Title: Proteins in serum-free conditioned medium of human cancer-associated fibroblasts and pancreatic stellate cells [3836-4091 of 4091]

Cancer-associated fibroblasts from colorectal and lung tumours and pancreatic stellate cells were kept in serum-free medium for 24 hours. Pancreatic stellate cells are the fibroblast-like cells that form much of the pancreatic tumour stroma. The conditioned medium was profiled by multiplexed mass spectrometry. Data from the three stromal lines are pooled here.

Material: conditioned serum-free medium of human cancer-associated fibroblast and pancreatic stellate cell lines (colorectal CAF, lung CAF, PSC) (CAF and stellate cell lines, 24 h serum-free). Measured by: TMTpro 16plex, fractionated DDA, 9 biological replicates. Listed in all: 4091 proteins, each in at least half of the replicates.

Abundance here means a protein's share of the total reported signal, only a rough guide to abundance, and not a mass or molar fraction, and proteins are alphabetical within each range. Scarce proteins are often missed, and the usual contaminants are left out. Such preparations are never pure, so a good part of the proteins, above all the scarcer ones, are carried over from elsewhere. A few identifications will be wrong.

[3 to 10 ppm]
* AATF, Protein AATF | known location: nucleus and nucleolus
* ADAM12, Disintegrin and metalloproteinase domain-containing protein 12 | known location: cell membrane and secreted
* ADD2, Beta-adducin | known location: cytoplasm and cytoskeleton
* AKR1C4, Aldo-keto reductase family 1 member C4 | known location: cytoplasm and cytosol
* ALDH1B1, Aldehyde dehydrogenase X, mitochondrial | known location: mitochondrion
* ALMS1, Centrosome-associated protein ALMS1 | known location: cytoplasm and cytoskeleton
* AMDHD2, N-acetylglucosamine-6-phosphate deacetylase
* ANAPC16, Anaphase-promoting complex subunit 16 | known location: cytoplasm and nucleus
* ANK3, Ankyrin-3 | known location: cytoplasm and cytoskeleton
* ANKHD1, Ankyrin repeat and KH domain-containing protein 1 | known location: cytoplasm
* APLP1, Amyloid beta precursor like protein 1 | known location: cell membrane and cytoplasm
* APOBEC3G, DNA dC->dU-editing enzyme APOBEC-3G | known location: cytoplasm and nucleus
* ARHGEF16, Rho guanine nucleotide exchange factor 16 | known location: cytoplasm
* ARHGEF35, Rho guanine nucleotide exchange factor 35
* ARL1, ADP-ribosylation factor-like protein 1 | known location: Golgi and membrane
* ARMC8, Armadillo repeat-containing protein 8 | known location: nucleus and cytoplasm
* ASRGL1, Isoaspartyl peptidase/L-asparaginase | known location: cytoplasm
* ATAD3B, ATPase family AAA domain-containing protein 3B | known location: mitochondrion
* ATL2, Atlastin-2 | known location: endoplasmic reticulum
* ATPAF1, ATP synthase mitochondrial F1 complex assembly factor 1 | known location: mitochondrion
* ATR, Serine/threonine-protein kinase ATR | known location: nucleus and chromosome
* AVEN, Cell death regulator Aven | known location: endomembrane system
* BACC1, BPTF-associated chromatin complex component 1 | known location: nucleus
* C1orf174, UPF0688 protein C1orf174 | known location: nucleus
* C1orf50, Uncharacterized protein C1orf50
* C1QTNF1, Complement C1q tumor necrosis factor-related protein 1 | known location: secreted
* CALCOCO2, Calcium-binding and coiled-coil domain-containing protein 2 | known location: cytoplasm and perinuclear region
* CAMK1, Calcium/calmodulin-dependent protein kinase type 1 | known location: cytoplasm and nucleus
* CASP6, Caspase-6 | known location: cytoplasm and nucleus
* CASTOR2, Cytosolic arginine sensor for mTORC1 subunit 2 | known location: cytoplasm and cytosol
* CCDC97, Coiled-coil domain-containing protein 97 | known location: nucleus
* CDC42EP1, Cdc42 effector protein 1 | known location: endomembrane system and cytoplasm
* CDK5, Cyclin-dependent kinase 5 | known location: cytoplasm and nucleus
* CDKN2C, Cyclin-dependent kinase 4 inhibitor C
* CENPV, Centromere protein V | known location: chromosome and centromere
* CHCHD2P9, Putative coiled-coil-helix-coiled-coil-helix domain-containing protein CHCHD2P9, mitochondrial | known location: mitochondrion
* CHML, Rab proteins geranylgeranyltransferase component A 2 | known location: cytoplasm and cytosol
* CHMP4C, Charged multivesicular body protein 4c | known location: cytoplasm and cytosol
* CLIC5, Chloride intracellular channel protein 5 | known location: cytoplasm and cytoskeleton
* CLPP, ATP-dependent Clp protease proteolytic subunit, mitochondrial | known location: mitochondrion
* CMC1, COX assembly mitochondrial protein homolog | known location: mitochondrion
* CNTNAP3B, Contactin-associated protein-like 3B | known location: membrane
* COG1, Conserved oligomeric Golgi complex subunit 1 | known location: Golgi
* COG2, Conserved oligomeric Golgi complex subunit 2 | known location: Golgi
* COL22A1, Collagen alpha-1(XXII) chain | known location: secreted and extracellular space
* CP, Ceruloplasmin | known location: secreted
* CPNE2, Copine-2 | known location: cytoplasm and nucleus
* CROCC2, Ciliary rootlet coiled-coil protein 2
* CROT, Peroxisomal carnitine O-octanoyltransferase | known location: peroxisome
* CTCF, Transcriptional repressor CTCF | known location: nucleus and nucleoplasm
* CYTL1, Cytokine-like protein 1 | known location: secreted
* DCP1A, mRNA-decapping enzyme 1A | known location: cytoplasm and p-body
* DDX55, ATP-dependent RNA helicase DDX55 | known location: nucleus and nucleoplasm
* DICER1, Endoribonuclease Dicer | known location: cytoplasm and perinuclear region
* DNAJC17, DnaJ homolog subfamily C member 17 | known location: cytoplasm and nucleus
* DOCK1, Dedicator of cytokinesis protein 1 | known location: cytoplasm and membrane
* DOCK10, Dedicator of cytokinesis protein 10 | known location: nucleus and cytoplasm
* DOCK9, Dedicator of cytokinesis protein 9 | known location: endomembrane system
* DPCD, Protein DPCD
* DPH2, 2-(3-amino-3-carboxypropyl)histidine synthase subunit 2
* DUS2, tRNA-dihydrouridine(20) synthase [NAD(P)+]-like | known location: cytoplasm and endoplasmic reticulum
* DVL2, Segment polarity protein dishevelled homolog DVL-2 | known location: cell membrane and cytoplasm
* EHD3, EH domain-containing protein 3 | known location: recycling endosome membrane and cell membrane
* EIF4EBP2, Eukaryotic translation initiation factor 4E-binding protein 2 | known location: cytoplasm and nucleus
* ENOSF1, Mitochondrial enolase superfamily member 1 | known location: mitochondrion
* EPHA1, Ephrin type-A receptor 1 | known location: cell membrane
* EPHB3, Ephrin type-B receptor 3 | known location: cell membrane and cell projection
* ERBB2, Receptor tyrosine-protein kinase erbB-2 | known location: cell membrane and cell projection
* ESRP1, Epithelial splicing regulatory protein 1 | known location: nucleus
* EXOC1, Exocyst complex component 1 | known location: midbody and midbody ring
* EXOC8, Exocyst complex component 8 | known location: cytoplasm and perinuclear region
* FAM118B, Protein FAM118B | known location: nucleus and cajal body
* FAM83H, Protein FAM83H | known location: cytoplasm and cytoskeleton
* FBXW11, F-box/WD repeat-containing protein 11 | known location: cytoplasm and nucleus
* FDX2, Ferredoxin-2, mitochondrial | known location: mitochondrion
* FGF19, Fibroblast growth factor 19 | known location: secreted
* FKBP8, Peptidyl-prolyl cis-trans isomerase FKBP8 | known location: mitochondrion
* FLAD1, FAD synthase | known location: mitochondrion and cytoplasm
* FOSL1, Fos-related antigen 1 | known location: nucleus
* FYCO1, FYVE and coiled-coil domain-containing protein 1 | known location: cytoplasmic vesicle and autophagosome
* GATM, Glycine amidinotransferase, mitochondrial | known location: mitochondrion and cytoplasm
* GOLPH3, Golgi phosphoprotein 3 | known location: Golgi and mitochondrion
* GPC4, Glypican-4 | known location: cell membrane and secreted
* GSDMA, Gasdermin-A | known location: cytoplasm and perinuclear region
* GSK3B, Glycogen synthase kinase-3 beta | known location: cytoplasm and nucleus
* GSTM4, Glutathione S-transferase Mu 4 | known location: cytoplasm
* GTF2B, Transcription initiation factor IIB | known location: nucleus and chromosome
* GTF2H1, General transcription factor IIH subunit 1 | known location: nucleus
* HDAC3, Histone deacetylase 3 | known location: nucleus and chromosome
* HDDC3, Guanosine-3',5'-bis(diphosphate) 3'-pyrophosphohydrolase MESH1
* HECTD1, E3 ubiquitin-protein ligase HECTD1
* HELLS, Lymphoid-specific helicase | known location: nucleus
* HGH1, Protein HGH1 homolog
* HIF1AN, Hypoxia-inducible factor 1-alpha inhibitor | known location: nucleus and cytoplasm
* HLCS, Biotin--protein ligase | known location: cytoplasm and mitochondrion
* ICA1, Islet cell autoantigen 1 | known location: cytoplasm and cytosol
* IDH3B, Isocitrate dehydrogenase [NAD] subunit beta, mitochondrial | known location: mitochondrion
* IFIT1, Antiviral innate immune response effector IFIT1 | known location: cytoplasm
* ILF3, Interleukin enhancer-binding factor 3 | known location: nucleus and nucleolus
* INTS9, Integrator complex subunit 9 | known location: nucleus and cytoplasm
* IQCA1, Dynein regulatory complex protein 11 | known location: cytoplasm and cytoskeleton
* IVD, Isovaleryl-CoA dehydrogenase, mitochondrial | known location: mitochondrion
* KANK2, KN motif and ankyrin repeat domain-containing protein 2 | known location: cytoplasm and mitochondrion
* KIAA1671, Uncharacterized protein KIAA1671
* KIF21A, Kinesin-like protein KIF21A | known location: cytoplasm and cytoskeleton
* KLF5, Krueppel-like factor 5 | known location: nucleus
* KRAS, GTPase KRas | known location: cell membrane and endomembrane system
* KYAT1, Kynurenine--oxoglutarate transaminase 1 | known location: cytoplasm and cytosol
* LGALSL, Galectin-related protein
* LRWD1, Leucine-rich repeat and WD repeat-containing protein 1 | known location: nucleus and chromosome
* LSG1, Large subunit GTPase 1 homolog | known location: cytoplasm and endoplasmic reticulum
* LSM1, U6 snRNA-associated Sm-like protein LSm1 | known location: cytoplasm and p-body
* MAGEA10, Melanoma-associated antigen 10 | known location: nucleus
* MAGED1, Melanoma-associated antigen D1 | known location: cytoplasm and cell membrane
* MAN2A2, Alpha-mannosidase 2x | known location: Golgi
* MAPK8, Mitogen-activated protein kinase 8 | known location: cytoplasm and nucleus
* MAPRE3, Microtubule-associated protein RP/EB family member 3 | known location: cytoplasm and cytoskeleton
* MCRIP1, Mapk-regulated corepressor-interacting protein 1 | known location: nucleus and cytoplasm
* MED1, Mediator of RNA polymerase II transcription subunit 1 | known location: nucleus
* METTL14, N(6)-adenosine-methyltransferase non-catalytic subunit METTL14 | known location: nucleus
* METTL3, N(6)-adenosine-methyltransferase catalytic subunit METTL3 | known location: nucleus and cytoplasm
* MICAL3, [F-actin]-monooxygenase MICAL3 | known location: cytoplasm and cell cortex
* MID1, E3 ubiquitin-protein ligase Midline-1 | known location: cytoplasm and cytoskeleton
* MPP1, 55 kDa erythrocyte membrane protein | known location: cell membrane and cell projection
* MRFAP1, MORF4 family-associated protein 1 | known location: nucleus and cytoplasm
* MRPL54, Large ribosomal subunit protein mL54 | known location: mitochondrion
* MRPS27, Small ribosomal subunit protein mS27 | known location: cytoplasm and mitochondrion
* MT-CO2, Cytochrome c oxidase subunit 2 | known location: mitochondrion
* MUC4, Mucin-4 | known location: cell membrane and secreted
* MVB12B, Multivesicular body subunit 12B | known location: endosome and late endosome membrane
* MVK, Mevalonate kinase | known location: cytoplasm and peroxisome
* NAA20, N-alpha-acetyltransferase 20 | known location: cytoplasm and nucleus
* NAA40, N-alpha-acetyltransferase 40 | known location: cytoplasm and nucleus
* NCOR1, Nuclear receptor corepressor 1 | known location: nucleus
* NDUFA5, NADH dehydrogenase [ubiquinone] 1 alpha subcomplex subunit 5 | known location: mitochondrion
* NF1, Neurofibromin | known location: nucleus and nucleolus
* NFATC2IP, NFATC2-interacting protein | known location: nucleus and cytoplasm
* NGDN, Neuroguidin | known location: nucleus and nucleolus
* NGLY1, Peptide-N(4)-(N-acetyl-beta-glucosaminyl)asparagine amidase | known location: cytoplasm
* NMT2, Glycylpeptide N-tetradecanoyltransferase 2 | known location: cytoplasm and membrane
* NOB1, RNA-binding protein NOB1 | known location: nucleus
* NOMO2, BOS complex subunit NOMO2 | known location: endoplasmic reticulum
* NOP53, Ribosome biogenesis protein NOP53 | known location: nucleus and nucleolus
* NTM, Neurotrimin | known location: cell membrane
* NUDT15, Nucleotide triphosphate diphosphatase NUDT15
* NUDT16L1, Tudor-interacting repair regulator protein | known location: nucleus
* NUP133, Nuclear pore complex protein Nup133 | known location: nucleus and nuclear pore complex
* OSBPL1A, Oxysterol-binding protein-related protein 1 | known location: late endosome
* PARN, Poly(A)-specific ribonuclease PARN | known location: nucleus and cytoplasm
* PCCB, Propionyl-CoA carboxylase beta chain, mitochondrial | known location: mitochondrion
* PCDH9, Protocadherin-9 | known location: cell membrane
* PCID2, PCI domain-containing protein 2 | known location: cytoplasm and nucleus
* PHF14, PHD finger protein 14 | known location: nucleus and chromosome
* PIK3R2, Phosphatidylinositol 3-kinase regulatory subunit beta
* PIP4K2A, Phosphatidylinositol 5-phosphate 4-kinase type-2 alpha | known location: cell membrane and nucleus
* PLEC, Plectin | known location: cytoplasm and cytoskeleton
* POLD4, DNA polymerase delta subunit 4 | known location: nucleus
* POLR2I, DNA-directed RNA polymerase II subunit RPB9 | known location: nucleus and nucleolus
* POP4, Ribonuclease P protein subunit p29 | known location: nucleus and nucleolus
* PPIAL4C, Peptidyl-prolyl cis-trans isomerase A-like 4C | known location: cytoplasm
* PPIP5K2, Inositol hexakisphosphate and diphosphoinositol-pentakisphosphate kinase 2 | known location: cytoplasm and cytosol
* PPP3CC, Serine/threonine-protein phosphatase 2B catalytic subunit gamma isoform | known location: mitochondrion
* PPP4R3B, Serine/threonine-protein phosphatase 4 regulatory subunit 3B | known location: cytoplasm and cytoskeleton
* PRC1, Protein regulator of cytokinesis 1 | known location: nucleus and cytoplasm
* PRKCA, Protein kinase C alpha type | known location: cytoplasm and cell membrane
* PRPF39, Pre-mRNA-processing factor 39 | known location: nucleus
* PTPRU, Receptor-type tyrosine-protein phosphatase U | known location: cell junction and cell membrane
* PYGM, Glycogen phosphorylase, muscle form
* QKI, KH domain-containing RNA-binding protein QKI | known location: nucleus and cytoplasm
* QRICH1, Transcriptional regulator QRICH1 | known location: nucleus and cytoplasm
* RAB3D, Ras-related protein Rab-3D | known location: cell membrane
* RAB4A, Ras-related protein Rab-4A | known location: membrane and cytoplasm
* RAP2C, Ras-related protein Rap-2c | known location: cytoplasm and recycling endosome membrane
* RBM12B, RNA-binding protein 12B
* RBM4B, RNA-binding protein 4B | known location: nucleus and nucleolus
* RBM6, RNA-binding protein 6 | known location: nucleus
* RBP1, Retinol-binding protein 1 | known location: cytoplasm and lipid droplet
* REEP6, Receptor expression-enhancing protein 6 | known location: endoplasmic reticulum and cytoplasmic vesicle
* RFC2, Replication factor C subunit 2 | known location: nucleus
* RIGI, Antiviral innate immune response receptor RIG-I | known location: cytoplasm and cell projection
* RING1, E3 ubiquitin-protein ligase RING1 | known location: nucleus
* RMND5A, E3 ubiquitin-protein transferase RMND5A | known location: nucleus and nucleoplasm
* RNASEH2C, Ribonuclease H2 subunit C | known location: nucleus
* RPN2, Dolichyl-diphosphooligosaccharide--protein glycosyltransferase subunit 2 | known location: endoplasmic reticulum
* RPP25, Ribonuclease P protein subunit p25 | known location: nucleus and nucleolus
* RPRD1A, Regulation of nuclear pre-mRNA domain-containing protein 1A | known location: nucleus
* RXYLT1, Ribitol-5-phosphate xylosyltransferase 1 | known location: Golgi
* SCAF1, Splicing factor, arginine/serine-rich 19 | known location: nucleus
* SCOC, Short coiled-coil protein | known location: Golgi and cytoplasm
* SCRN3, Secernin-3
* SEPTIN6, Septin-6 | known location: cytoplasm and cytoskeleton
* SH2D4A, SH2 domain-containing protein 4A | known location: cytoplasm
* SH3BP1, SH3 domain-binding protein 1 | known location: cell projection and cell junction
* SKIC2, Superkiller complex protein 2 | known location: nucleus and cytoplasm
* SPOCK3, Testican-3 | known location: secreted and extracellular space
* SPRY4, Protein sprouty homolog 4 | known location: cytoplasm and cell projection
* SRCAP, Helicase SRCAP | known location: nucleus
* SSH3, Protein phosphatase Slingshot homolog 3 | known location: cytoplasm and cytoskeleton
* ST3GAL6, Type 2 lactosamine alpha-2,3-sialyltransferase | known location: Golgi
* STAT5B, Signal transducer and activator of transcription 5B | known location: cytoplasm and nucleus
* STK38L, Serine/threonine-protein kinase 38-like | known location: cytoplasm and cytoskeleton
* STX8, Syntaxin-8 | known location: membrane
* SYF2, Pre-mRNA-splicing factor SYF2 | known location: nucleus
* TAF9, Transcription initiation factor TFIID subunit 9 | known location: nucleus
* TAGLN3, Transgelin-3
* TAPBP, Tapasin | known location: endoplasmic reticulum
* TBC1D2, TBC1 domain family member 2A | known location: cytoplasm and cytoplasmic vesicle
* TBC1D4, TBC1 domain family member 4 | known location: cytoplasm
* TBL3, Transducin beta-like protein 3 | known location: nucleus and nucleolus
* THUMPD3, tRNA (guanine(6)-N(2))-methyltransferase THUMP3 | known location: cytoplasm
* TJAP1, Tight junction-associated protein 1 | known location: Golgi and cell junction
* TLN2, Talin-2 | known location: cytoplasm and cell junction
* TM9SF2, Transmembrane 9 superfamily member 2 | known location: endosome membrane and Golgi
* TM9SF3, Transmembrane 9 superfamily member 3 | known location: membrane
* TMA16, Translation machinery-associated protein 16 | known location: nucleus
* TMED4, Transmembrane emp24 domain-containing protein 4 | known location: endoplasmic reticulum
* TNPO2, Transportin-2 | known location: cytoplasm and nucleus
* TOE1, Target of EGR1 protein 1 | known location: nucleus and nucleolus
* TP53, Cellular tumor antigen p53 | known location: cytoplasm and nucleus
* TPRKB, EKC/KEOPS complex subunit TPRKB | known location: cytoplasm and cytosol
* TRAPPC2L, Trafficking protein particle complex subunit 2-like protein | known location: cytoplasm and perinuclear region
* TRIM21, E3 ubiquitin-protein ligase TRIM21 | known location: cytoplasm and cytoplasmic vesicle
* TUBGCP2, Gamma-tubulin complex component 2 | known location: cytoplasm and cytoskeleton
* TUBGCP3, Gamma-tubulin complex component 3 | known location: cytoplasm and cytoskeleton
* UBE2E2, Ubiquitin-conjugating enzyme E2 E2
* UBE2G2, Ubiquitin-conjugating enzyme E2 G2 | known location: endoplasmic reticulum and lipid droplet
* UBR1, E3 ubiquitin-protein ligase UBR1 | known location: cytoplasm and cytosol
* UQCRC1, Cytochrome b-c1 complex subunit 1, mitochondrial | known location: mitochondrion
* VAMP2, Vesicle-associated membrane protein 2 | known location: cytoplasmic vesicle and secretory vesicle
* VIPR1, Vasoactive intestinal polypeptide receptor 1 | known location: cell membrane
* VPS16, Vacuolar protein sorting-associated protein 16 homolog | known location: late endosome membrane and lysosome
* VPS28, Vacuolar protein sorting-associated protein 28 homolog | known location: cell membrane and late endosome membrane
* WASHC2C, WASH complex subunit 2C | known location: early endosome membrane and cell membrane
* WDR75, WD repeat-containing protein 75 | known location: nucleus and nucleolus
* WDR91, WD repeat-containing protein 91 | known location: early endosome membrane and late endosome membrane
* WIZ, Protein Wiz | known location: nucleus
* WRAP53, Telomerase Cajal body protein 1 | known location: nucleus and cajal body
* XPNPEP3, Xaa-Pro aminopeptidase 3 | known location: mitochondrion and cytoplasm
* XXYLT1, Xyloside xylosyltransferase 1 | known location: endoplasmic reticulum
* YARS2, Tyrosine--tRNA ligase, mitochondrial | known location: mitochondrion
* YES1, Tyrosine-protein kinase Yes | known location: cell membrane and cytoplasm
* YPEL5, Protein yippee-like 5 | known location: nucleus and cytoplasm
* YY2, Transcription factor YY2 | known location: nucleus
* ZNG1B, Zinc-regulated GTPase metalloprotein activator 1B | known location: nucleus

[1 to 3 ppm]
* CELF1, CUGBP Elav-like family member 1 | known location: nucleus and cytoplasm
* DNM1, Dynamin-1 | known location: cell membrane and membrane
* ENSEMBL:ENSBTAP00000031900, (Bos taurus) 121 kDa protein
* EPHA5, Ephrin type-A receptor 5 | known location: cell membrane and cell projection
* FCHO2, F-BAR domain only protein 2 | known location: membrane and clathrin-coated pit
* GSPT2, Eukaryotic peptide chain release factor GTP-binding subunit ERF3B | known location: cytoplasm
* MT1A, Metallothionein-1A
* PCDHB3, Protocadherin beta-3 | known location: cell membrane
* RIMOC1, RAB7A-interacting MON1-CCZ1 complex subunit 1 | known location: cytoplasm and cytosol
* RPP40, Ribonuclease P protein subunit p40 | known location: nucleus and nucleolus
* SLC19A1, Reduced folate transporter | known location: cell membrane and apical cell membrane
* WWP2, NEDD4-like E3 ubiquitin-protein ligase WWP2 | known location: nucleus